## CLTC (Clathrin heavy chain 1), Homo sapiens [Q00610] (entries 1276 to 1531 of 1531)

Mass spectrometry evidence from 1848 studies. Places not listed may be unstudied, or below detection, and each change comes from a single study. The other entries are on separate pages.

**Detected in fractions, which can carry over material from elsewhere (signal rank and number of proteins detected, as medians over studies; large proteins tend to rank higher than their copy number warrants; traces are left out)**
• SK-N-BE(2)-C cells, plasma membrane | rank 340 of 4900 (1 study)
• blood plasma, depleted of abundant proteins | rank 150 of 1000 (5 studies, 120 to 270)
• saliva, extracellular vesicles | rank 160 of 1100 (1 study)
• HEK293 cells, polysome fractions 9-10 | rank 260 of 2900 (1 study)
• HEK293 cells, chromatin | rank 330 of 4500 (1 study)
• prefrontal cortex, extracellular matrix | rank 91 of 350 (1 study)
• neutrophils, cytosol | rank 190 of 1500 (1 study)
• 16HBE14o- cells, microvesicles (Homo sapiens with Mycobacteroides abscessus) | rank 330 of 4500 (1 study)
• stem cells from human exfoliated deciduous teeth, culture medium | rank 230 of 2100 (1 study)
• JEG-3 cells, extracellular vesicles (Homo sapiens with Zika virus) | rank 200 of 1600 (1 study)
• red blood cells, membrane vesicles | rank 100 of 410 (1 study)
• breast cancer cell lines, culture medium | rank 190 of 1500 (1 study)
• keratinocytes, culture medium | rank 200 of 1600 (1 study)
• Capan-2 cells, culture medium | rank 120 of 560 (1 study)
• HPDE6-C7 cells, cell-derived extracellular matrix | rank 120 of 570 (1 study)
• mesenchymal stem cells, culture medium | rank 160 of 950 (1 study)
• frontal cortex, sarkosyl-insoluble fraction | rank 200 of 1400 (2 studies, 36 to 360)
• HCC4018 cells, culture medium | rank 200 of 1500 (1 study)
• breast, extracellular matrix | rank 120 of 540 (1 study)
• dermal fibroblasts, extracellular matrix | rank 200 of 1400 (1 study)
• SEM cells, cell surface | rank 260 of 2400 (1 study)
• cancer-associated myofibroblasts, culture medium | rank 170 of 1000 (1 study)
• cardiac progenitor cells, extracellular vesicles | rank 160 of 960 (2 studies, 85 to 240)
• CD138+ myeloma plasma cells, cell surface | rank 97 of 330 (1 study)
• HepaRG cells, culture medium | rank 140 of 640 (1 study)
• amniotic mesenchymal stem cells, culture medium | rank 170 of 970 (1 study)
• caudate nucleus, extracellular vesicles | rank 160 of 840 (1 study)
• SH-SY5Y cells, plasma membrane | rank 380 of 4600 (1 study)
• hTERT-RPE1 cells, culture medium | rank 130 of 540 (1 study)
• THP-1 macrophages, culture medium | rank 190 of 1100 (2 studies, 140 to 230)
• RPE-1 cells, culture medium | rank 110 of 410 (1 study)
• atherosclerotic plaque, culture medium | rank 120 of 470 (1 study)
• bone marrow mesenchymal stem cells, culture medium | rank 160 of 760 (2 studies, 130 to 180)
• HCT116 cells, mitochondria | rank 300 of 2700 (1 study)
• amniotic fluid, extracellular vesicles | rank 360 of 4100 (2 studies, 340 to 390)
• 786-O cells, extracellular vesicles | rank 150 of 690 (1 study)
• adipocytes, culture medium | rank 230 of 1600 (1 study)
• T47D cells, mitochondria | rank 270 of 2100 (1 study)
• MHCC97L cells, culture medium | rank 200 of 1100 (1 study)
• T98G cells, culture medium | rank 130 of 450 (1 study)
• endothelial cells, extracellular vesicles | rank 200 of 1100 (1 study)
• Kelly cells, plasma membrane | rank 360 of 3400 (1 study)
• substantia nigra, synaptosomes | rank 200 of 1100 (1 study)
• NB-19 cells, culture medium | rank 170 of 750 (1 study)
• P493-6 cells, membranes | rank 330 of 2700 (1 study)
• JEG-3 cells, extracellular vesicles | rank 250 of 1600 (1 study)
• LN-18 cells, culture medium | rank 140 of 510 (1 study)
• HEK293T cells, lysosomes | rank 330 of 2700 (1 study)
• pancreatic stellate cells, cell surface | rank 270 of 1800 (1 study)
• skin fibroblasts, extracellular vesicles | rank 150 of 520 (1 study)
• T cells, extracellular vesicles | rank 150 of 560 (1 study)
• CD14+ monocytes, cell surface | rank 150 of 500 (1 study)
• IMR-5 cells, plasma membrane | rank 450 of 4500 (1 study)
• T24 cells, extracellular matrix | rank 200 of 880 (1 study)
• prefrontal cortex, extracellular vesicles | rank 190 of 820 (1 study)
• ARPE-19 cells, extracellular vesicles | rank 280 of 1700 (1 study)
• Huh7 cells, polysomes | rank 220 of 1100 (1 study)
• substantia nigra, neuromelanin granules | rank 290 of 1800 (1 study)
• H1299 cells, extracellular vesicles | rank 170 of 640 (1 study)
• umbilical vein endothelial cells, mitochondria | rank 380 of 2900 (1 study)
• MDA-MB-231 cells, membranes | rank 460 of 4300 (1 study)
• DOK cells, migrasomes | rank 340 of 2300 (1 study)
• lung, extracellular vesicles | rank 310 of 1800 (1 study)
• adipose-derived mesenchymal stromal cells, culture medium | rank 210 of 880 (3 studies, 140 to 240)
• SW480 cells, culture medium | rank 440 of 3700 (2 studies, 67 to 810)
• KBM-7 cells, chromatin | rank 410 of 3200 (1 study)
• mesenchymal stromal cells, extracellular vesicles | rank 340 of 2200 (1 study)
• HEK293F cells, microsomes | rank 440 of 3500 (1 study)
• Man-13 embryonic stem cells, culture medium | rank 360 of 2300 (1 study)
• induced pluripotent stem cells, culture medium | rank 300 of 1600 (1 study)
• stomach, ultrafiltrate below 10 kDa | rank 310 of 1700 (1 study)
• THP-1 macrophages, lipid droplets | rank 300 of 1600 (1 study)
• aorta, anion exchange early peak | rank 260 of 1200 (1 study)
• HD-MB03 cells, nucleus | rank 360 of 2200 (1 study)
• ascites, extracellular vesicles | rank 310 of 1600 (2 studies, 190 to 430)
• wound fluid, peptide fraction (<30 kDa filtrate) | rank 230 of 840 (1 study)
• tumoroids, culture medium | rank 220 of 760 (1 study)
• HEK293 cells, exported nanoparticle-condensate complexes | rank 400 of 2500 (1 study)
• N/TERT keratinocytes, culture medium | rank 220 of 740 (1 study)
• aorta, heparin cation exchange peak | rank 350 of 1900 (1 study)
• spinal microtissues, culture medium | rank 240 of 830 (1 study)
• urine, extracellular vesicles | rank 320 of 1400 (2 studies, 300 to 330)
• U2OS cells, chromatin | rank 510 of 3600 (2 studies, 200 to 820)
• K562 cells, mitochondria | rank 490 of 3100 (1 study)
• neuroblastoma tumoroids, culture medium | rank 300 of 1200 (1 study)
• BxPC-3 cells, culture medium | rank 460 of 2600 (1 study)
• OE21 cells, culture medium | rank 320 of 1200 (1 study)
• HepG2 cells, culture medium | rank 310 of 1100 (1 study)
• MCF7 cells, nucleus | rank 290 of 980 (1 study)
• HEK293 cells, polysome fractions 11-20 | rank 450 of 2300 (1 study)
• IMR-90 cells, soluble fraction | rank 800 of 7100 (1 study)
• myeloma plasma cells, cell surface | rank 430 of 2000 (1 study)
• liver, RIPA-insoluble fraction | rank 380 of 1600 (1 study)
• K562 cells, mitochondria insoluble fraction | rank 520 of 2700 (1 study)
• liver, RIPA-soluble fraction | rank 480 of 2200 (1 study)
• induced pluripotent stem cells, mitochondria-enriched membranes | rank 640 of 3300 (1 study)
• fibroblasts, mitochondria | rank 590 of 2300 (1 study)
• HAP1 cells, mitochondria | rank 680 of 2700 (1 study)
• HEK293T cells, mitochondria | rank 700 of 2800 (3 studies, 640 to 710)

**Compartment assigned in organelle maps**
• plasma membrane (UniProt gives cytoplasmic vesicle membrane and membrane) | MRC-5 cells, fibroblasts, HFFF2 cells
• cytosol | U2OS cells, NCI-H2009 cells, iPSC-CMs

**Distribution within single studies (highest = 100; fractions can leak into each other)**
• foreskin fibroblasts 100, induced pluripotent stem cells 53, embryoid bodies 52
• Mono-Mac-6 cells 100, MM6 cells 85, THP-1 cells 75, PL-21 cells 69, down to ME-1 cells 39
• SU.86.86 cells 100, TT cells 94, COR-L24 cells 79, KYSE-270 cells 46
• spinal cord 100, cerebellar white matter 76, striatum 60, cerebellar cortex 60, down to medial ganglionic eminence 26
• SK-N-AS cells 100, HEK293T cells 69, Jurkat cells 63, CAL-33 cells 42
• PLC/PRF/5 cells 100, SNU-387 cells 93, HLF cells 66, HuH-1 cells 61, down to HuH-6 cells 33
• MCF7 cells 100, LPS141 cells 74, SK-MEL-2 cells 73, BLM cells 67, down to SK-MEL-147 cells 44
• Panc 10.05 cells 100, SW1990 cells 72, HPAC cells 66, AsPC-1 cells 55, down to PANC-1 cells 40
• PLC/PRF/5 cells 100, SNU-387 cells 92, HLF cells 66, HuH-1 cells 61, down to Huh-6 cells 33
• PANC-1 and stellate cell co-culture 100, PANC-1 cells 87, pancreatic stellate cells 21
• bone marrow reticulocytes 100, reticulocytes 33, red blood cells 8
• gastric tumor tissue 100, gastric tumor stroma 51, gastric tumor tissue immune cells 50
• MDA-MB-231 cells 100, MCF10A cells 67, BT-549 cells 21
• fractions of HEK293T cells: whole 100, microsomes 92, REEP5-positive ER membrane vesicles 50
• fractions of HEK293T cells: microsomes 100, whole 81, SEC61b-positive ER membrane vesicles 57

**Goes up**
• PeS-9 (4 µM, 48 h) vs DMSO vehicle [human 22Rv1 prostate cancer cells]: 1.7-fold (n=3)
• bone marrow (immature) reticulocytes vs circulating reticulocytes [human bone marrow reticulocytes vs human circulating reticulocytes isolated from peripheral blood]: 2.9-fold (n=4)
• day 70 vs day 0 of differentiation [human cerebral organoids derived from stem cells]: 1.4-fold (n=4)
• day 120 vs day 0 of differentiation [human cerebral organoids derived from stem cells]: 1.6-fold (n=4)
• neurons vs neural progenitor cells [cortical neurons differentiated from human induced pluripotent stem cells vs neural progenitor cells differentiated from human induced pluripotent stem cells]: 1.9-fold (n=6)
• cortical organoids (IDMA medium) vs undifferentiated iPSCs [10-week cortical organoids differentiated from human induced pluripotent stem cells vs human induced pluripotent stem cells (UCLiOO017-A-1 line)]: 3.6-fold (n=3)
• cortical organoids (BrainPhys medium) vs undifferentiated iPSCs [10-week cortical organoids differentiated from human induced pluripotent stem cells vs human induced pluripotent stem cells (UCLiOO017-A-1 line)]: 4.1-fold (n=3)
• gefitinib-resistant HCC827/GR vs parental HCC827 [human HCC827 lung adenocarcinoma cells]: 1.6-fold (n=3)
• cysteine-free medium vs complete medium (24 h) [human HEK293T cells]: 1.6-fold (n=4)
• MG132 vs DMSO in cysteine-free medium [human HEK293T cells]: 3.6-fold (n=4)
• MLN4924 vs DMSO in cysteine-free medium [human HEK293T cells]: 1.9-fold (n=4)
• induced hepatocytes vs iPSCs, both control [induced hepatocytes differentiated from human iPSCs in culture vs human induced pluripotent stem cells]: 1.7-fold (n=5)
• Ngn2-induced neurons (18 days) vs hiPSCs [human hiPSC-derived Ngn2-induced neurons vs human hiPSCs]: 1.6-fold (n=2)
• 9 days of differentiation vs undifferentiated iPSCs [human iPSC-derived NGN2-induced glial-free excitatory neurons (igNeurons) differentiated from iPSCs]: 1.7-fold (n=3)
• day 40 neurons vs undifferentiated iPSCs [human iPSC-derived NGN2-induced glial-free excitatory neurons (igNeurons) differentiated from iPSCs]: 2.5-fold (n=3)
• day 7 of neuronal induction vs undifferentiated iPSCs [human iPSC-derived cells carrying doxycycline-inducible NGN2, cultured feeder-free]: 1.6-fold (n=3)
• day 14 of neuronal induction vs undifferentiated iPSCs [human iPSC-derived cells carrying doxycycline-inducible NGN2, cultured feeder-free]: 1.6-fold (n=3)
• day 60 vs day 5 of maturation, cTnC D65A mutant [human iPSC-derived cardiomyocytes]: 1.9-fold (n=3)
• day 17 of differentiation vs day 0 [human induced pluripotent stem cells differentiated into keratinocytes in culture]: 1.7-fold (n=5)
• day 7 of neuronal differentiation vs undifferentiated iPSCs [human KOLF2.1J iPSCs differentiated into neurons in culture]: 1.5-fold (n=5)
• day 10 of neuronal differentiation vs undifferentiated iPSCs [human KOLF2.1J iPSCs differentiated into neurons in culture]: 1.8-fold (n=5)
• day 14 of neuronal differentiation vs undifferentiated iPSCs [human KOLF2.1J iPSCs differentiated into neurons in culture]: 1.9-fold (n=5)
• day 21 of neuronal differentiation vs undifferentiated iPSCs [human KOLF2.1J iPSCs differentiated into neurons in culture]: 2-fold (n=5)
• day 28 of neuronal differentiation vs undifferentiated iPSCs [human KOLF2.1J iPSCs differentiated into neurons in culture]: 2.3-fold (n=5)
• day 17 of differentiation vs day 0 iPSCs [human Ff-I01 iPSCs differentiated into hepatocyte-like cells in 2D culture]: 1.5-fold (n=2)
• day 21 of differentiation vs day 0 iPSCs [human Ff-I01 iPSCs differentiated into hepatocyte-like cells in 2D culture]: 1.7-fold (n=3)
• day 15 of differentiation vs day 0, wild type [human LUHMES cells differentiated towards neurons in culture]: 1.6-fold (n=3)
• fibrotic honeycomb airways vs non-fibrotic control airways [airway cells laser-microdissected from human lung tissue sections]: 1.6-fold (n=6)
• TGF-β1 (10 days) vs untreated [human MCF10A cells]: 1.4-fold (n=2)
• palbociclib (7 days) vs DMSO, in serum-containing medium [human MDA-MB-231 breast cancer cells]: 1.5-fold (n=2)
• palbociclib (7 days) vs DMSO, serum-free medium for the last 24 h [human MDA-MB-231 breast cancer cells]: 1.4-fold (n=3)
• palbociclib (7 days) vs DMSO [serum-free culture medium of human MDA-MB-231 breast cancer cells]: 1.6-fold (n=3)
• PAR2 agonist AC 264613 (100 µM, 3 h) vs untreated [neutrophil extracellular traps released by human blood neutrophils]: 4-fold (n=3)
• day 59 duct-like organoids vs day 13 pancreatic progenitors [pancreatic cells differentiated in vitro from human embryonic stem cell line HUES8]: 1.4-fold (n=3)
• prostate cancer (all five grades pooled) vs benign prostatic hyperplasia [prostate tissue from men after radical prostatectomy]: 6.6-fold (n=5)
• HFrEF without right ventricular dysfunction vs non-failing donor hearts [right ventricular myocardium of human hearts]: 1.7-fold (n=10)
• HFrEF with right ventricular dysfunction vs non-failing donor hearts [right ventricular myocardium of human hearts]: 1.9-fold (n=10)
• 7 days after wounding vs 1 day after wounding [full-thickness skin biopsies from leg wounds of healthy older adults]: 1.6-fold (n=14)
• Pladienolide B (1.5 nM, 48 h) vs untreated [human SW620 colorectal adenocarcinoma cells]: 1.3-fold (n=3)
• TNF plus cycloheximide (24 h) vs before treatment [culture supernatant of human THP-1 cells]: 1.6-fold (n=4)
• PMA-differentiated M0 macrophages vs undifferentiated THP-1 monocytes [PMA-differentiated human THP-1 macrophages vs human THP-1 cells]: 1.5-fold (n=3)
• TNF plus Smac mimetic plus IDN-6556 (7 h) vs untreated [culture supernatant of human U937 cells]: 1.5-fold (n=4)
• recipients 4 weeks after transplantation vs donors before transplantation [urine of people in living kidney transplantation]: 2.5-fold (n=23)

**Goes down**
• Alzheimer's disease vs age-matched controls [angular gyrus of human brain, sarkosyl-insoluble fraction]: 1.5-fold (n=44)
• SARS-CoV-2 infection vs mock [primary human brain astrocytes cultured from healthy cortical tissue]: 1.4-fold (n=3)
• HIV-1 and SARS-CoV-2 co-infection vs mock [primary human brain astrocytes cultured from healthy cortical tissue]: 1.5-fold (n=3)
• BT-549 triple-negative breast cancer cells vs non-tumorigenic MCF-10A cells [human BT-549 breast cancer cells vs human MCF-10A breast epithelial cells]: 3.2-fold (n=9)
• 3D bioreactor vs 2D plate culture, exomeres [conditioned medium of human DiFi colorectal cancer cells]: 4.2-fold (n=3)
• 3D bioreactor vs 2D plate culture, supermeres [conditioned medium of human DiFi colorectal cancer cells]: 24-fold (n=3)
• Barrett's esophagus vs normal esophagus [esophageal biopsies from humans]: 1.7-fold (n=5)
• NDUFS2 knockout vs wild type [human HEK293T cells]: 1.6-fold (n=3)
• FBXO31 D334N vs wild-type FBXO31, both induced with Shield-1 for 12 h [FBXO31-knockout human HEK293T cells carrying Shield-1-inducible DD-FLAG-FBXO31]: 1.4-fold (n=3)
• iPSC 201B7 vs parental dermal fibroblasts [human induced pluripotent stem cells 201B7 vs human dermal fibroblasts HDF1388 in culture]: 1.8-fold (n=3)
• chronic BRAF-inhibitor resistant vs parental, both DMSO-treated [human K029A melanoma cells]: 1.5-fold (n=3)
• ATP6V1E1 knockdown vs non-targeting control [lysosomes isolated by Lyso-IP from human K562 CRISPRi cells (total lysosomal extract)]: 2.1-fold (n=3)
• differentiation day 3 (72 h) vs proliferating myoblasts (day -1) [immortalized human KM155C25 skeletal muscle satellite cells]: 1.4-fold (n=3)
• differentiation day 4 (96 h) vs proliferating myoblasts (day -1) [immortalized human KM155C25 skeletal muscle satellite cells]: 1.5-fold (n=3)
• interferon gamma (M1 polarisation) vs M-CSF-only control [surface proteins of human monocyte-derived macrophages differentiated in culture from CD14+ blood monocytes]: 1.7-fold (n=2)
• castration-resistant LNCaP-AI vs hormone-naive LNCaP tumours [orthotopic tumours from human LNCaP prostate cancer cells grown in the prostate of male nude mice]: 2.9-fold (n=3)
• erythrocytes vs circulating reticulocytes [human erythrocytes isolated from peripheral blood vs human circulating reticulocytes isolated from peripheral blood]: 3.2-fold (n=4)
• blood frozen at -80 °C for 21 days vs fresh, ghosts [hemoglobin-depleted erythrocyte ghosts from human donor blood]: 12-fold (n=3)
• blood frozen at -80 °C for 21 days vs fresh, extruded vesicles [erythrocyte membrane vesicles extruded from ghosts of human donor erythrocytes]: 19-fold (n=3)
• 0.22 um filtration vs non-processed [stimulated whole saliva pooled from healthy adult volunteers]: quantified only in Non-processed (n=3)
• 500 nM decitabine vs untreated [human SKOV3-IP1 ovarian cancer cells]: 1.6-fold (n=3)
• leiomyosarcoma vs undifferentiated pleomorphic sarcoma [formalin-fixed paraffin-embedded soft tissue sarcoma tumours from patients]: 1.9-fold (n=10)

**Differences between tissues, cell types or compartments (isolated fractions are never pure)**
• adipocyte-fraction EVs vs stromal vascular fraction EVs [Homo sapiens extracellular vesicles]: 7.9-fold lower (n=11)
• anion exchange early peak vs protein extract [guanidine-HCl extracts of thoracic aortic aneurysm tissue from patients]: 1.8-fold lower (n=3)
• anion exchange late peak vs early peak [guanidine-HCl extracts of thoracic aortic aneurysm tissue from patients]: 2.2-fold higher (n=3)
• EV-rich SEC fraction vs bulk protein SEC fraction [Homo sapiens ascites]: 17-fold higher (n=12)
• density fraction 4 (endo-lysosomal-enriched EVs) vs fraction 1 (plasma membrane-enriched EVs) [extracellular vesicles isolated by density gradient from postmortem brain tissue of individuals with Alzheimer's disease]: 2.1-fold higher (n=8)
• density fraction 8 vs fraction 1 [extracellular vesicles isolated by density gradient from postmortem brain tissue of individuals with Alzheimer's disease]: 2.1-fold higher (n=5)
• immune-enriched vs tumor-enriched cellular neighborhood [archival FFPE triple-negative breast cancer tissue, laser-microdissected cellular neighborhoods]: 1.5-fold higher (n=4)
• P1 subpopulation vs unfractionated bulk sEVs [Homo sapiens cardiac progenitor cells extracellular vesicles]: 2.6-fold lower (n=4)
• P1 vs P2 subpopulation [small extracellular vesicles from human cardiac progenitor cell cultures, SEC-separated]: 1.6-fold lower (n=4)
• nucleus vs cytosol, resting cells [Homo sapiens CD4+ T cells]: 2.5-fold lower (n=3)
• membrane/organelle fraction vs cytosol, resting cells [Homo sapiens CD4+ T cells]: 1.6-fold lower (n=3)
• artery vs adjacent parenchyma, non-demented control [Homo sapiens]: 2.6-fold lower (n=4)
• cultured fibroblasts vs cultured keratinocytes [Homo sapiens]: 2.3-fold higher (n=5)
• supermeres vs extracellular vesicle pellet, 2D culture [conditioned medium of human DiFi colorectal cancer cells]: 2.9-fold lower (n=3)
• exomeres vs extracellular vesicle pellet, 3D culture [conditioned medium of human DiFi colorectal cancer cells]: 6.8-fold lower (n=3)
• supermeres vs extracellular vesicle pellet, 3D culture [conditioned medium of human DiFi colorectal cancer cells]: 93-fold lower (n=3)
• heavy EVs vs small EVs [conditioned medium of human DiFi colorectal cancer cells grown in a 3D hollow-fiber bioreactor]: quantified only in Small EVs (n=4)
• non-vesicular fraction vs small EVs [conditioned medium of human DiFi colorectal cancer cells grown in a 3D hollow-fiber bioreactor]: quantified only in Small EVs (n=4)
• embryonic stem cells vs foreskin fibroblasts [Homo sapiens]: 1.7-fold lower (n=3)
• epithelium overlying fibroblastic foci vs IPF alveoli [laser-capture microdissected formalin-fixed lung tissue from humans]: 1.6-fold higher (n=11)
• fibroblasts vs embryonic stem cells [Homo sapiens]: 2-fold higher (n=3)
• fibroblasts vs iPSCs [Homo sapiens]: 1.9-fold higher (n=3)
• foreskin fibroblasts vs H9 embryonic stem cells [Homo sapiens]: 1.5-fold higher (n=3)
• foreskin fibroblasts vs HS980 embryonic stem cells [Homo sapiens]: 1.5-fold higher (n=3)
• nuclear vs cytoplasmic fraction, mock-infected [Homo sapiens foreskin fibroblasts]: 2.8-fold higher (n=3)
• tumor cell regions vs cancer-associated fibroblast regions [Homo sapiens]: 1.9-fold higher (n=3)
• neurites vs somata, wild-type ZNF804A [Homo sapiens iPSC-derived cortical neurons]: 1.8-fold higher (n=5)
• 100,000 g pellet vs 10,000 g pellet [extracellular vesicles from conditioned medium of human Jurkat cells]: 2.9-fold higher (n=3)
• monocytes vs CD8+ T cells [Homo sapiens]: 2.1-fold higher (n=4)
• extracellular vesicle fraction vs soluble factor fraction [serum-free conditioned medium of human MRC5 lung fibroblasts]: 2.8-fold higher (n=5)
• hSYN1::dTomato+ neurons vs SOX2::EGFP+ progenitors at day 40 [Homo sapiens]: 1.4-fold higher (n=3)
• hSYN1::dTomato+ neurons vs SOX2::EGFP+ progenitors at day 60 [Homo sapiens]: 1.3-fold higher (n=3)
• PC3 vs 22RV1 cells, both vehicle controls in full medium [Homo sapiens]: 3.3-fold higher (n=2)
• large EVs vs small EVs, both from non-demented controls [Homo sapiens prefrontal cortex]: 17-fold lower (n=3, technical repeats)
• red blood cells vs dermal interstitial fluid [Homo sapiens]: 79-fold higher (n=5)
• RKO cells vs iPSCs [Homo sapiens]: 1.4-fold higher (n=3)
• tumor cell compartment vs stroma compartment, primary tumor [Homo sapiens]: 2.2-fold higher (n=12)
• small membrane-bound remnants vs cell lysate [human SW480 colorectal cancer cells]: 2.7-fold higher (n=3)
• small extracellular vesicles vs cell lysate [human SW620 colorectal cancer cells]: 1.7-fold lower (n=3)
• small membrane-bound remnants vs cell lysate [human SW620 colorectal cancer cells]: 1.7-fold higher (n=3)
• white matter vs cortex in control brain [laser-microdissected formalin-fixed post-mortem human brain tissue]: 2.2-fold lower (n=3)

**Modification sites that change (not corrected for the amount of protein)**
• K619 ubiquitylation (GlyGly on lysine) (Q00610): atrial fibrillation vs sinus rhythm [left atrial appendage tissue of patients undergoing cardiac valve surgery]: 2.2-fold higher (n=3)
• K83 GlyGly(K) remnant of ubiquitin and ISG15 conjugation (Q00610): ISG15 knockdown vs control [lipid droplets isolated from oleic acid-treated, Mycobacterium tuberculosis-infected human THP-1 macrophages]: 2.5-fold lower (n=3)
• S1229 phosphorylation (Q00610): CRP-XL (10 µg/ml, 5 min) vs resting [washed blood platelets from healthy adult volunteers]: 4.9-fold higher (n=5)
• S1494 phosphorylation (Q00610): kinase-dead DYRK1A(K188R)-SFB vs wild-type DYRK1A-SFB overexpression [human RPE-1 retinal pigment epithelial cells]: 1.4-fold lower (n=4)
• S469 phosphorylation (Q00610): 10% serum (10 min) vs untreated [human cardiac myocytes (HCM) in culture]: 4.9-fold lower (n=4)
• S469 phosphorylation (Q00610): 10% serum (10 min) vs untreated [human ML-1 cells]: 3-fold lower (n=4)
• S70 phosphorylation (Q00610): 10% serum (10 min) vs untreated [human HepG2 cells]: 12-fold higher (n=4)
• T235 phosphorylation (Q00610): 10% serum (10 min) vs untreated [human BT-474 cells]: 9.8-fold higher (n=4)
• T394 phosphorylation (Q00610): tamoxifen-resistant (TAMR) vs parental, both serum-starved and unstimulated [human MCF7 breast cancer cells]: 3.4-fold lower (n=3)
• T394 phosphorylation (Q00610): brigatinib (2.5 µM, 24 h) vs untreated [human OVCAR-8 ovarian cancer cells]: 1.8-fold higher (n=3)
• T394 phosphorylation (Q00610): vvDD-IL2 vaccinia virus infection vs mock [human PANC-1 pancreatic carcinoma cells]: 1.4-fold lower (n=4)
• T394 phosphorylation (Q00610): okadaic acid vs untreated [human retinal pigment epithelial cells]: 1.5-fold lower (n=3)
• T394 phosphorylation (Q00610): differentiated adipocytes (solvent) vs preadipocytes [differentiated human SGBS adipocytes at day 12 vs human SGBS preadipocytes]: quantified only in preadipocytes (n=4)
• T394 phosphorylation (Q00610): 4 days vs 0 min of differentiation [human pluripotent stem cells differentiating into cerebral organoids]: 1.3-fold lower (n=4)
• Y1096 tyrosine phosphorylation (Q00610): CSK inhibitor (120 min) vs DMSO [human DOHH2 B-cell lymphoma cells]: 2.2-fold higher (n=3)
• Y1096 tyrosine phosphorylation (Q00610): CSK inhibitor (120 min) vs DMSO [human HBL1 B-cell lymphoma cells]: 1.6-fold higher (n=3)
• Y1096 tyrosine phosphorylation (Q00610): CSK inhibitor (120 min) vs DMSO [human TMD8 B-cell lymphoma cells]: 1.8-fold higher (n=3)
• Y1206 tyrosine phosphorylation (Q00610): CSK inhibitor (15 min) vs DMSO [human DOHH2 B-cell lymphoma cells]: 1.6-fold higher (n=3)
• Y1206 tyrosine phosphorylation (Q00610): CSK inhibitor (120 min) vs DMSO [human DOHH2 B-cell lymphoma cells]: 2.7-fold higher (n=3)
• Y1206 tyrosine phosphorylation (Q00610): CSK inhibitor (120 min) vs DMSO [human HBL1 B-cell lymphoma cells]: 1.7-fold higher (n=3)
• Y1206 tyrosine phosphorylation (Q00610): CSK inhibitor (15 min) vs DMSO [human TMD8 B-cell lymphoma cells]: 1.5-fold higher (n=3)
• Y1206 tyrosine phosphorylation (Q00610): CSK inhibitor (120 min) vs DMSO [human TMD8 B-cell lymphoma cells]: 2.1-fold higher (n=3)
• Y1211 tyrosine phosphorylation (Q00610): CSK inhibitor (15 min) vs DMSO [human DOHH2 B-cell lymphoma cells]: 2.3-fold higher (n=3)
• Y1211 tyrosine phosphorylation (Q00610): CSK inhibitor (120 min) vs DMSO [human DOHH2 B-cell lymphoma cells]: 3.5-fold higher (n=3)
• Y1211 tyrosine phosphorylation (Q00610): CSK inhibitor (15 min) vs DMSO [human TMD8 B-cell lymphoma cells]: 1.7-fold higher (n=3)
• Y1211 tyrosine phosphorylation (Q00610): CSK inhibitor (120 min) vs DMSO [human TMD8 B-cell lymphoma cells]: 2.2-fold higher (n=3)
• Y1477 tyrosine phosphorylation (Q00610): CSK inhibitor (15 min) vs DMSO [human DOHH2 B-cell lymphoma cells]: 1.6-fold higher (n=3)
• Y1477 tyrosine phosphorylation (Q00610): CSK inhibitor (120 min) vs DMSO [human DOHH2 B-cell lymphoma cells]: 2.6-fold higher (n=3)
• Y1487 phosphorylation (Q00610): imatinib-resistant ImR vs parental K562, both drug-free [human K562 chronic myeloid leukemia cells and their imatinib-resistant derivative ImR]: 1.8-fold lower (n=4)
• Y377 phosphorylation (Q00610): 30 min anti-IgM stimulation vs unstimulated, both with DMSO solvent [human BL-2 Burkitt lymphoma cells]: 1.8-fold higher (n=2)
• Y634 tyrosine phosphorylation (Q00610): CSK inhibitor (120 min) vs DMSO [human DOHH2 B-cell lymphoma cells]: 2.1-fold higher (n=3)
• Y634 tyrosine phosphorylation (Q00610): CSK inhibitor (120 min) vs DMSO [human HBL1 B-cell lymphoma cells]: 2.9-fold higher (n=3)
• Y634 tyrosine phosphorylation (Q00610): CSK inhibitor (120 min) vs DMSO [human TMD8 B-cell lymphoma cells]: 1.7-fold higher (n=3)
• Y899 phosphorylation (Q00610): imatinib-resistant ImR vs parental K562, both drug-free [human K562 chronic myeloid leukemia cells and their imatinib-resistant derivative ImR]: 2.1-fold lower (n=4)